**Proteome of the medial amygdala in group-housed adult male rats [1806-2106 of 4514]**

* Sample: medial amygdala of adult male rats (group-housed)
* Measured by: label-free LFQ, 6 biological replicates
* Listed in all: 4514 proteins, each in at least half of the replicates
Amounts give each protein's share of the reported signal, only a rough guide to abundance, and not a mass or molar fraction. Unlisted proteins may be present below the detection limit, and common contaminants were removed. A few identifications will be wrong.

1806. Mug1 – Murinoglobulin-1 [Q03626]; 46 ppm
1807. Rrbp1 – Ribosome-binding protein 1 [F1M853]; 46 ppm
1808. Yjefn3 – YjeF N-terminal domain containing 3 [F1M695]; 46 ppm, found in 4 of 6
1809. Vps13c – Vacuolar protein sorting 13 homolog C [D4A4K4]; 46 ppm
1810. Atp5pf – ATP synthase peripheral stalk subunit F6, mitochondrial [P21571]; 46 ppm
1811. Fam120b – Constitutive coactivator of peroxisome proliferator-activated receptor gamma [A0A0G2K8J8]; 46 ppm
1812. Them4 – Acyl-coenzyme A thioesterase THEM4 [Q566R0]; 46 ppm
1813. Eif4b – Eukaryotic translation initiation factor 4B [Q5RKG9]; 46 ppm
1814. Sf3b2 – Splicing factor 3b, subunit 2 [D3ZMS1]; 46 ppm
1815. Ruvbl2 – RuvB-like helicase [G3V8T5]; 46 ppm
1816. Lgals1 – Galectin-1 [P11762]; 46 ppm
1817. Cacna1e – Voltage-dependent R-type calcium channel subunit alpha-1E [Q07652]; 45 ppm
1818. Gcdh – Glutaryl-CoA dehydrogenase, mitochondrial [D3ZT90]; 45 ppm
1819. Arcn1 – Coatomer subunit delta [Q66H80]; 45 ppm
1820. Adprh – ADP-ribosylhydrolase ARH1 [Q02589]; 45 ppm
1821. Faf2 – FAS-associated factor 2 [Q5BK32]; 45 ppm
1822. Cpq – Carboxypeptidase Q [Q6IRK9]; 45 ppm
1823. Bola2 – BolA-like protein 2 [D4A9P7]; 45 ppm
1824. Ftl1/Ripor2 – Ferritin light chain 1 [P02793]; 45 ppm
1825. Atxn2l – Atxn2l protein [B3DMA1]; 45 ppm
1826. Osbpl1a – Oxysterol-binding protein-related protein 1 [Q8K4M9]; 45 ppm
1827. Zfr – Zinc finger RNA-binding protein [Q562A2]; 45 ppm
1828. Camk4 – Calcium/calmodulin-dependent protein kinase type IV [P13234]; 45 ppm
1829. Sorcs2 – Sortilin-related VPS10 domain containing receptor 2 [D3ZW09]; 45 ppm
1830. Cdipt – CDP-diacylglycerol--inositol 3-phosphatidyltransferase [P70500]; 45 ppm
1831. Adcy9 – Adenylate cyclase type 9 [M0R5U4]; 45 ppm
1832. Ero1a – ERO1-like protein alpha [Q8R4A1]; 45 ppm
1833. Gga3 – ADP-ribosylation factor-binding protein GGA3 [A0A0G2JV04]; 45 ppm
1834. Cyb5r1 – NADH-cytochrome b5 reductase 1 [Q5EB81]; 45 ppm
1835. Pkia – cAMP-dependent protein kinase inhibitor alpha [P63249]; 44 ppm
1836. Lrrc8a – Volume-regulated anion channel subunit LRRC8A [Q4V8I7]; 44 ppm
1837. Gpx1 – Glutathione peroxidase 1 [P04041]; 44 ppm
1838. Dnaja4 – DnaJ (Hsp40) homolog, subfamily A, member 4 [Q4QR73]; 44 ppm
1839. Thtpa – Thiamine-triphosphatase [Q8CGV7]; 44 ppm
1840. Tmem11 – Transmembrane protein 11, mitochondrial [B0BN86]; 44 ppm
1841. Adam11 – ADAM metallopeptidase domain 11 [D4A6U1]; 44 ppm
1842. Nomo1 – Nodal modulator 1 [D3ZSA9]; 44 ppm
1843. Emc1 – ER membrane protein complex subunit 1 [D4A994]; 44 ppm
1844. Gpsm1 – G-protein-signaling modulator 1 [Q9R080]; 44 ppm
1845. Mt-nd1 – NADH-ubiquinone oxidoreductase chain 1 [P03889]; 44 ppm
1846. Fdps – Farnesyl pyrophosphate synthase [P05369]; 44 ppm
1847. Neo1 – Neogenin [P97603]; 44 ppm
1848. Khdrbs3 – KH domain-containing, RNA-binding, signal transduction-associated protein 3 [Q9JLP1]; 44 ppm
1849. Larp1 – La ribonucleoprotein 1, translational regulator [F1M062]; 44 ppm
1850. Fech – Ferrochelatase [D3ZBM3]; 44 ppm
1851. Mrpl41 – Large ribosomal subunit protein mL41 [Q5BJX1]; 44 ppm, found in 3 of 6
1852. Kcnq2 – Potassium voltage-gated channel subfamily KQT member 2 [O88943]; 43 ppm
1853. Sf3a1 – Splicing factor 3A subunit 1 [D3ZQM0]; 43 ppm
1854. Gabrb1 – Gamma-aminobutyric acid receptor subunit beta-1 [P15431]; 43 ppm
1855. Stk32c – Serine/threonine-protein kinase 32C [D4A3D9]; 43 ppm
1856. Stx6 – Syntaxin-6 [Q63635]; 43 ppm
1857. Ppp6r2 – Protein phosphatase 6, regulatory subunit 2 [F1M6T6]; 43 ppm
1858. Atp9a – Phospholipid-transporting ATPase [M0R6E0]; 43 ppm
1859. Sorbs1 – Sorbin and SH3 domain containing 1 [F1M820]; 43 ppm
1860. Kpna3 – Importin subunit alpha [Q56R18]; 43 ppm
1861. Nudt9 – ADP-ribose pyrophosphatase, mitochondrial [Q5XIG0]; 43 ppm
1862. Acap2 – Arf-GAP with coiled-coil, ANK repeat and PH domain-containing protein 2 [Q5FVC7]; 43 ppm
1863. Dnajb4 – DnaJ heat shock protein family (Hsp40) member B4 [Q5XIP0]; 43 ppm
1864. Tmem33 – Transmembrane protein 33 [Q9Z142]; 43 ppm
1865. Dlgap3 – Disks large-associated protein 3 [P97838]; 43 ppm
1866. Stoml2 – Stomatin-like protein 2, mitochondrial [Q4FZT0]; 43 ppm
1867. Mgll – Monoglyceride lipase [Q8R431]; 43 ppm
1868. Aldh18a1 [D3ZIE9]; 43 ppm
1869. Kcnma1 – Calcium-activated potassium channel subunit alpha-1 [Q62976]; 43 ppm
1870. Pabpc4 – Polyadenylate-binding protein [G3V9N0]; 43 ppm
1871. Exog – Nuclease EXOG, mitochondrial [D3ZTW9]; 43 ppm
1872. Trappc3 – Trafficking protein particle complex subunit 3 [Q5U1Z2]; 43 ppm
1873. Eefsec – Eukaryotic elongation factor, selenocysteine-tRNA-specific [D3Z9S4]; 43 ppm
1874. Cadps [F1LLX6]; 43 ppm
1875. Zc2hc1a – Zinc finger C2HC domain-containing protein 1A [B5DF95]; 43 ppm
1876. Grhpr – Glyoxylate reductase/hydroxypyruvate reductase [B0BN46]; 43 ppm
1877. Ankfy1 – Rabankyrin-5 [D4A1J6]; 43 ppm
1878. Nfs1 – Cysteine desulfurase [Q99P39]; 43 ppm
1879. Rdh14 – Retinol dehydrogenase 14 [D3ZUY0]; 42 ppm
1880. Serpinh1 – Serpin H1 [P29457]; 42 ppm
1881. Tbcd – Tubulin-specific chaperone D [F1M1D5]; 42 ppm
1882. Eif3j – Eukaryotic translation initiation factor 3 subunit J [A0JPM9]; 42 ppm
1883. Decr1 – 2,4-dienoyl-CoA reductase [(3E)-enoyl-CoA-producing], mitochondrial [Q64591]; 42 ppm
1884. Rtca – RNA 3'-terminal phosphate cyclase [Q68FS8]; 42 ppm
1885. Srrm2 – Serine/arginine repetitive matrix 2 [A0A0G2K2M9]; 42 ppm
1886. Srgap2 – SLIT-ROBO Rho GTPase-activating protein 2 [D4A208]; 42 ppm
1887. Mob4 – MOB-like protein phocein [Q9QYW3]; 42 ppm
1888. Txndc17 – Thioredoxin domain-containing protein 17 [B0K010]; 42 ppm
1889. Metap1 – Methionine aminopeptidase 1 [D3ZE72]; 42 ppm
1890. Hapln4 – Hyaluronan and proteoglycan link protein 4 [D3Z9H2]; 42 ppm
1891. Agpat3 – 1-acylglycerol-3-phosphate O-acyltransferase 3 [G3V648]; 42 ppm
1892. Magi2 – Membrane-associated guanylate kinase, WW and PDZ domain-containing protein 2 [O88382]; 42 ppm
1893. S100b – Protein S100-B [P04631]; 42 ppm, found in 4 of 6
1894. Wnk2 – non-specific serine/threonine protein kinase [D3ZMJ7]; 42 ppm
1895. Acyp2 – Acylphosphatase-2 [P35745]; 42 ppm
1896. Adprs – ADP-ribosylhydrolase ARH3 [B0K017]; 42 ppm
1897. H1f2 – H1.2 linker histone, cluster member [A0A0G2K654]; 42 ppm
1898. Bcs1l [Q5XIM0]; 42 ppm
1899. Tfam – Transcription factor A, mitochondrial [Q91ZW1]; 42 ppm
1900. Gpc1 – Glypican-1 [P35053]; 42 ppm
1901. Gstk1 – Glutathione S-transferase kappa 1 [P24473]; 41 ppm
1902. Susd2 – Sushi domain containing 2 [A0A0G2K0Q8]; 41 ppm
1903. Pitpnm2 – Phosphatidylinositol transfer protein, membrane-associated 2 [F1LXD6]; 41 ppm
1904. Gmppb [D4A746]; 41 ppm
1905. Plcg1 – 1-phosphatidylinositol 4,5-bisphosphate phosphodiesterase gamma-1 [P10686]; 41 ppm
1906. Spr – Sepiapterin reductase [P18297]; 41 ppm
1907. Rps21 – Small ribosomal subunit protein eS21 [P05765]; 41 ppm
1908. Hycc2 – Family with sequence similarity 126, member B [Q4V7D4]; 41 ppm
1909. Vps52 – Vacuolar protein sorting-associated protein 52 homolog [O55166]; 41 ppm
1910. Arsb – Arylsulfatase B [P50430]; 41 ppm
1911. Kifbp – KIF-binding protein [Q4G074]; 41 ppm
1912. Cpne1 – Copine-1 [D4A1R8]; 41 ppm
1913. Eml2 – Echinoderm microtubule-associated protein-like 2 [Q6P6T4]; 41 ppm
1914. Rgs14 – Regulator of G-protein signaling 14 [O08773]; 41 ppm
1915. Abce1 – ATP binding cassette subfamily E member 1 [D3ZD23]; 41 ppm
1916. Hdhd2 – Haloacid dehalogenase-like hydrolase domain-containing protein 2 [Q6AYR6]; 41 ppm
1917. Tmem163 – Transmembrane protein 163 [A9CMA6]; 41 ppm
1918. Fsd1 – Fibronectin type III and SPRY domain-containing protein 1 [B1H2A2]; 41 ppm
1919. Naa15 – N(alpha)-acetyltransferase 15, NatA auxiliary subunit [D3ZD89]; 41 ppm
1920. Dync1i2 – Cytoplasmic dynein 1 intermediate chain 2 [Q62871]; 41 ppm
1921. Eif4g2 [F1LN59]; 41 ppm
1922. Syt7 – Synaptotagmin-7 [Q62747]; 41 ppm
1923. Cops8 – COP9 signalosome complex subunit 8 [Q6P4Z9]; 41 ppm
1924. Abcb8 – Mitochondrial potassium channel ATP-binding subunit [Q5RKI8]; 40 ppm
1925. Ccdc6 – Coiled-coil domain containing 6 [D4AEK9]; 40 ppm
1926. Galk1 – Galactokinase [Q5RKH2]; 40 ppm
1927. Epha4 – Receptor protein-tyrosine kinase [D3ZZK3]; 40 ppm
1928. Api5 – Apoptosis inhibitor 5 [B1WC49]; 40 ppm
1929. Abhd12 – Lysophosphatidylserine lipase ABHD12 [Q6AYT7]; 40 ppm
1930. Rpl36 – Large ribosomal subunit protein eL36 [P39032]; 40 ppm
1931. Wipi2 – WD repeat domain phosphoinositide-interacting protein 2 [Q6AY57]; 40 ppm
1932. Myo1d – Unconventional myosin-Id [Q63357]; 40 ppm
1933. Ddhd2 – DDHD domain containing 2 [D3ZJ91]; 40 ppm
1934. Nmral1 – NmrA-like family domain-containing protein 1 [P86172]; 40 ppm
1935. Sh3bgrl – SH3 domain-binding glutamic acid-rich-like protein [B5DFD8]; 40 ppm
1936. Camsap1 – Calmodulin-regulated spectrin-associated protein 1 [D3Z8E6]; 40 ppm
1937. Ampd3 – AMP deaminase 3 [O09178]; 40 ppm
1938. Fhit – Bis(5'-adenosyl)-triphosphatase [Q9JIX3]; 40 ppm
1939. Gba – Glucosylceramidase [B2RYC9]; 40 ppm
1940. Hdac2 – Histone deacetylase [F7ENH8]; 40 ppm
1941. Pfdn2 – Prefoldin subunit 2 [B0BN18]; 40 ppm
1942. Mtfr1l – Mitochondrial fission regulator 1-like [Q5XII9]; 39 ppm
1943. S100a13 [D3ZTB5]; 39 ppm
1944. Tnpo3 – Transportin 3 [D4AAM0]; 39 ppm
1945. Mlf2 – Myeloid leukemia factor 2 [D3ZPN3]; 39 ppm
1946. Mtarc2 – Mitochondrial amidoxime reducing component 2 [O88994]; 39 ppm
1947. Slc38a3 – Sodium-coupled neutral amino acid transporter 3 [Q9JHZ9]; 39 ppm
1948. Tp53i11 – Tumor protein p53-inducible protein 11 [B3DMA0]; 39 ppm
1949. Ajm1 – Apical junction component 1 homolog [D3ZTF0]; 39 ppm
1950. Pgrmc2 – Membrane-associated progesterone receptor component 2 [Q5XIU9]; 39 ppm
1951. Oxsm – 3-oxoacyl-[acyl-carrier-protein] synthase, mitochondrial [G3V6R7]; 39 ppm
1952. Sdhd – Succinate dehydrogenase [ubiquinone] cytochrome b small subunit, mitochondrial [Q6PCT8]; 39 ppm
1953. Tbck – TBC domain-containing protein kinase-like protein [D3ZA89]; 39 ppm, found in 5 of 6
1954. Eif3l – Eukaryotic translation initiation factor 3 subunit L [G3V7G9]; 39 ppm
1955. Chmp4b – Charged multivesicular body protein 4B [M0RCH6]; 39 ppm
1956. Slc27a4 – Arachidonate--CoA ligase [G3V7V3]; 39 ppm
1957. Rin1 – Ras and Rab interactor 1 [P97680]; 39 ppm
1958. Kpna5 – Importin subunit alpha-6 [Q56R16]; 39 ppm
1959. Ipo9 – Importin 9 [D4A857]; 39 ppm
1960. Cmbl – Carboxymethylenebutenolidase homolog [Q7TP52]; 38 ppm
1961. Pde4b – 3',5'-cyclic-AMP phosphodiesterase 4B [P14646]; 38 ppm
1962. Tp53bp1 – TP53-binding protein 1 [F1M842]; 38 ppm
1963. Usp11 – Ubiquitin carboxyl-terminal hydrolase 11 [Q5D006]; 38 ppm
1964. Dctn6 [D4ADD8]; 38 ppm
1965. Gria3 – Glutamate receptor 3 [P19492]; 38 ppm
1966. Ppp1r1b – Protein phosphatase 1 regulatory subunit 1B [Q6J4I0]; 38 ppm
1967. M6pr – Cation-dependent mannose-6-phosphate receptor [Q6AY20]; 38 ppm
1968. Eri3 – ERI1 exoribonuclease family member 3 [A0A1B0GWR1]; 38 ppm
1969. Ociad1 – OCIA domain-containing protein 1 [Q5XIG4]; 38 ppm
1970. Exoc8 – Exocyst complex component 8 [O54924]; 38 ppm
1971. Mtmr1 – phosphatidylinositol-3,5-bisphosphate 3-phosphatase [D3ZKK5]; 38 ppm
1972. Eif4e – Eukaryotic translation initiation factor 4E [P63074]; 38 ppm
1973. Fbxo41 – F-box protein 41 [A0A0G2K9A9]; 38 ppm
1974. Ptpn23 – Tyrosine-protein phosphatase non-receptor type 23 [O88902]; 38 ppm
1975. Sarnp – SAP domain-containing ribonucleoprotein [Q498U4]; 38 ppm
1976. Acot2 – Acyl-coenzyme A thioesterase 2, mitochondrial [O55171]; 38 ppm
1977. Wdr48 – WD repeat-containing protein 48 [D3Z8C7]; 38 ppm
1978. Rdx – Radixin [E9PT65]; 38 ppm
1979. Bcap31 [Q6AY58]; 38 ppm
1980. Cpsf6 – Cleavage and polyadenylation specificity factor subunit 6 [D3ZPL1]; 38 ppm
1981. Doc2a – Double C2-like domain-containing protein alpha [P70611]; 38 ppm
1982. Surf1 – Surfeit locus protein 1 [Q9QXU2]; 38 ppm
1983. Lhpp – Phospholysine phosphohistidine inorganic pyrophosphate phosphatase [Q5I0D5]; 37 ppm
1984. Cacnb3 – Voltage-dependent L-type calcium channel subunit beta-3 [P54287]; 37 ppm
1985. Nrp2 – Neuropilin-2 [O35276]; 37 ppm
1986. Cep170 – Centrosomal protein of 170 kDa [D3ZET9]; 37 ppm
1987. Timm13 – Mitochondrial import inner membrane translocase subunit Tim13 [P62076]; 37 ppm
1988. Ptgr2 – Prostaglandin reductase 2 [Q5BK81]; 37 ppm
1989. Dynlt3 – Dynein light chain Tctex-type 3 [Q5XI90]; 37 ppm
1990. Kif3b – Kinesin-like protein [D3ZI07]; 37 ppm
1991. Gfm1 – Elongation factor G, mitochondrial [Q07803]; 37 ppm
1992. Copg1 – Coatomer subunit gamma-1 [Q4AEF8]; 37 ppm
1993. Prodh – Proline dehydrogenase [F1MAR6]; 37 ppm
1994. Kif3a – Kinesin-like protein [F1LQZ3]; 37 ppm
1995. Avl9 – AVL9 cell migration associated [D3ZVU6]; 37 ppm
1996. Itgav – Integrin subunit alpha V [F1LZX9]; 37 ppm
1997. Peli1 [B2RYE1]; 37 ppm, found in 4 of 6
1998. Sparc – SPARC [P16975]; 37 ppm
1999. Slc25a23 – Mitochondrial adenyl nucleotide antiporter SLC25A23 [M0R4V4]; 37 ppm
2000. Banf1 – Barrier-to-autointegration factor [Q9R1T1]; 37 ppm, found in 5 of 6
2001. Rftn2 – Raftlin family member 2 [D3ZII1]; 37 ppm
2002. Cttnbp2 – Cortactin-binding protein 2 [Q2IBD4]; 37 ppm
2003. Iah1 – Isoamyl acetate-hydrolyzing esterase 1 homolog [Q711G3]; 36 ppm
2004. Prr36 – Proline rich 36 [D3ZUH5]; 36 ppm
2005. Prune1 – Exopolyphosphatase PRUNE1 [Q6AYG3]; 36 ppm
2006. Eif1b – Eukaryotic translation initiation factor 1B [B5DFN1]; 36 ppm
2007. Armc10 – Armadillo repeat-containing protein 10 [B1WBW4]; 36 ppm
2008. Akt3 – RAC-gamma serine/threonine-protein kinase [Q63484]; 36 ppm
2009. Ist1 – IST1 homolog [Q568Z6]; 36 ppm
2010. Lnpk – Endoplasmic reticulum junction formation protein lunapark [A0JN29]; 36 ppm
2011. Fnbp1 – Formin-binding protein 1 [Q8R511]; 36 ppm
2012. Tbca – Tubulin-specific chaperone A [Q6PEC1]; 36 ppm
2013. Plppr3 – Phospholipid phosphatase-related protein type 3 [Q7TMB0]; 36 ppm
2014. Sult4a1 – Sulfotransferase 4A1 [P63047]; 36 ppm
2015. Wdr77 – Methylosome protein WDR77 [Q4QR85]; 36 ppm
2016. Rdh11 – NADP-retinol dehydrogenase [Q6AXX5]; 36 ppm
2017. Rab23 – Ras-related protein Rab-23 [D3ZRM5]; 36 ppm
2018. Fah – Fumarylacetoacetase [P25093]; 36 ppm
2019. Ubxn1 – UBX domain-containing protein 1 [Q499N6]; 36 ppm
2020. Plcd1 – 1-phosphatidylinositol 4,5-bisphosphate phosphodiesterase delta-1 [P10688]; 36 ppm
2021. Tmx3 – Protein disulfide-isomerase TMX3 [M0R402]; 36 ppm
2022. Pomgnt2 – Protein O-linked-mannose beta-1,4-N-acetylglucosaminyltransferase 2 [Q5NDF0]; 36 ppm
2023. Atl2 – Atlastin GTPase 2 [F1LQ09]; 35 ppm
2024. Golph3 – Golgi phosphoprotein 3 [Q9ERE4]; 35 ppm
2025. Sqstm1 – Sequestosome-1 [O08623]; 35 ppm
2026. Fgf12/Fgf14 – Fibroblast growth factor 12 [P61150]; 35 ppm
2027. Gbe1 – 1,4-alpha-glucan branching enzyme [A0A0G2JTB2]; 35 ppm
2028. Tpm2 – Tropomyosin beta chain [P58775]; 35 ppm
2029. Aifm3 – Apoptosis-inducing factor 3 [D3ZF03]; 35 ppm
2030. Hnrnpul1 – Heterogeneous nuclear ribonucleoprotein U-like 1 [D4A962]; 35 ppm
2031. Iqsec3 – IQ motif and SEC7 domain-containing protein 3 [Q76M68]; 35 ppm
2032. Nebl – Nebulette [A0A0G2JWS2]; 35 ppm
2033. Syt12 – Synaptotagmin-12 [P97610]; 35 ppm
2034. Snx6 – Sorting nexin [B5DEY8]; 35 ppm
2035. Nras – GTPase NRas [Q04970]; 35 ppm
2036. Spag9 – C-Jun-amino-terminal kinase-interacting protein 4 [E9PSJ4]; 35 ppm
2037. Entpd2 – Ectonucleoside triphosphate diphosphohydrolase 2 [O35795]; 35 ppm
2038. Slc9a1 – Sodium/hydrogen exchanger 1 [P26431]; 35 ppm
2039. Grm7 – Metabotropic glutamate receptor 7 [P35400]; 35 ppm
2040. Fam98b – Family with sequence similarity 98, member B [D4AE02]; 35 ppm
2041. Fsd1l – Fibronectin type III and SPRY domain containing 1-like [A0A0G2JZ60]; 35 ppm
2042. Btbd17 – BTB domain containing 17 [D4A8L9]; 35 ppm
2043. Rpl37a – Large ribosomal subunit protein eL43 [P61515]; 35 ppm
2044. Ranbp3 – RAN binding protein 3 [M0R5Q3]; 35 ppm
2045. Spock2 – SPARC/osteonectin, cwcv and kazal like domains proteoglycan 2 [A0A0G2K946]; 35 ppm
2046. Pdcd10 – Programmed cell death protein 10 [Q6NX65]; 34 ppm
2047. Mtx3 [D3ZNK1]; 34 ppm
2048. Tpr – Nucleoprotein TPR [F1MA98]; 34 ppm
2049. Igg-2a – Ig gamma-2A chain C region [P20760]; 34 ppm
2050. Slc25a18 – Mitochondrial glutamate carrier 2 [Q505J6]; 34 ppm
2051. Adgrg1 – Adhesion G-protein coupled receptor G1 [Q8K3V3]; 34 ppm
2052. Cetn2 – Centrin 2 [G3V9W0]; 34 ppm
2053. Clpb – Mitochondrial disaggregase [Q9WTT2]; 34 ppm
2054. Bag5 – BAG family molecular chaperone regulator 5 [Q5QJC9]; 34 ppm
2055. Slc6a7 – Sodium-dependent proline transporter [P28573]; 34 ppm
2056. Snx30 – Sorting nexin-30 [D4A060]; 34 ppm
2057. Ptprn – Receptor-type tyrosine-protein phosphatase-like N [Q63259]; 34 ppm
2058. Fxr2 – Fxr2 protein [B1H2A6]; 34 ppm
2059. Ubfd1 – Ubiquitin domain-containing protein UBFD1 [Q3MIF1]; 34 ppm
2060. Rptor – Regulatory associated protein of MTOR, complex 1 [D3ZDU2]; 34 ppm
2061. Ptpn9 – Tyrosine-protein phosphatase non-receptor type 9 [Q641Z2]; 34 ppm
2062. Tom1 – Target of myb1 homolog (Chicken) [Q5XI21]; 34 ppm
2063. Itsn2 – Intersectin 2 [M0R7A6]; 34 ppm, found in 5 of 6
2064. Fbll1 – Fibrillarin-like 1 [D3ZVA5]; 34 ppm
2065. Rragc – Ras-related GTP-binding protein [Q0D2L6]; 34 ppm
2066. Atp6v1g1 – V-type proton ATPase subunit G [B2GUV5]; 34 ppm
2067. Manf – Mesencephalic astrocyte-derived neurotrophic factor [P0C5H9]; 33 ppm
2068. Sec23ip – SEC23-interacting protein [G3V8Q8]; 33 ppm
2069. Ndufb6 [D3ZZ21]; 33 ppm
2070. Ppp1cc – Serine/threonine-protein phosphatase PP1-gamma catalytic subunit [P63088]; 33 ppm
2071. Igsf21 – Immunoglobulin superfamily member 21 [M0RAS4]; 33 ppm
2072. Hspa13 – Heat shock 70 kDa protein 13 [O35162]; 33 ppm
2073. Arfgef2 – Brefeldin A-inhibited guanine nucleotide-exchange protein 2 [Q7TSU1]; 33 ppm
2074. Umps [Q4QQS7]; 33 ppm
2075. Arhgap32 – Rho GTPase activating protein 32 [F1MAK3]; 33 ppm
2076. Fdxr – NADPH:adrenodoxin oxidoreductase, mitochondrial [P56522]; 33 ppm
2077. Metap2 – Methionine aminopeptidase 2 [P38062]; 33 ppm
2078. Tmed10 – Transmembrane emp24 domain-containing protein 10 [Q63584]; 33 ppm
2079. Nqo2 – Ribosyldihydronicotinamide dehydrogenase [quinone] [Q6AY80]; 33 ppm
2080. Mtmr2 – Phosphatidylinositol-3,5-bisphosphate 3-phosphatase MTMR2 [D3ZA31]; 33 ppm
2081. Sord – Sorbitol dehydrogenase [P27867]; 33 ppm
2082. Gclm – Glutamate--cysteine ligase regulatory subunit [P48508]; 33 ppm
2083. Dgkq – Diacylglycerol kinase theta [D3ZEY4]; 33 ppm
2084. Ctsa [Q6AYS3]; 33 ppm
2085. Grpel1 – GrpE protein homolog 1, mitochondrial [P97576]; 33 ppm
2086. Pitpnm3 – Membrane-associated phosphatidylinositol transfer protein 3 [M0RDK4]; 33 ppm
2087. Txndc5 – Thioredoxin domain-containing protein 5 [D3ZZC1]; 33 ppm
2088. Prex1 – Phosphatidylinositol-3,4,5-trisphosphate-dependent Rac exchange factor 1 [D3ZS72]; 33 ppm
2089. Sema4a – Semaphorin-4A [F7F3I7]; 33 ppm
2090. Fahd1 – Oxaloacetate tautomerase FAHD1, mitochondrial [Q6AYQ8]; 33 ppm
2091. Timm44 – Mitochondrial import inner membrane translocase subunit TIM44 [O35094]; 33 ppm
2092. Mrps22 – Mitochondrial ribosomal protein S22 [Q0D2L2]; 32 ppm
2093. Rps26 – Small ribosomal subunit protein eS26 [P62856]; 32 ppm
2094. Pak2 – Serine/threonine-protein kinase PAK 2 [Q64303]; 32 ppm
2095. Acads – Short-chain specific acyl-CoA dehydrogenase, mitochondrial [P15651]; 32 ppm
2096. Hspa2 – Heat shock-related 70 kDa protein 2 [P14659]; 32 ppm
2097. Thsd7a – Thrombospondin type-1 domain-containing protein 7A [F1MA97]; 32 ppm
2098. Abhd3 – Phospholipase ABHD3 [D4A3D4]; 32 ppm
2099. Lama1 – Basement membrane-specific heparan sulfate proteoglycan core protein [D4A409]; 32 ppm
2100. Elfn2 – Extracellular leucine-rich repeat and fibronectin type III domain containing 2 [D3ZH36]; 32 ppm
2101. Copg2 – Coatomer subunit gamma-2 [D4ABY2]; 32 ppm
2102. Btbd8 – BTB/POZ domain-containing protein 8 [D4A0X3]; 32 ppm
2103. Fgg – Fibrinogen gamma chain [P02680]; 32 ppm
2104. Shmt2 – Serine hydroxymethyltransferase [Q5U3Z7]; 32 ppm
2105. Custos – Protein CUSTOS [Q5I034]; 32 ppm
2106. Enoph1 – Enolase-phosphatase E1 [Q5PPH0]; 32 ppm